# tfg – protein TFG in Xenopus tropicalis

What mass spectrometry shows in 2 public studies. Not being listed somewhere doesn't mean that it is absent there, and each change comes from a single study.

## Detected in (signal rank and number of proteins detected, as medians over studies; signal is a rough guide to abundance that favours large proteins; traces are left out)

  embryo [#940 of 1900 (1 study)]
  back skin [#1100 of 2100 (1 study)]
  toe tip [#1500 of 2300 (1 study)]

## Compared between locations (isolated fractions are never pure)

  clawed inner toe tips vs back skin — Xenopus tropicalis — 9.1-fold lower (n=3)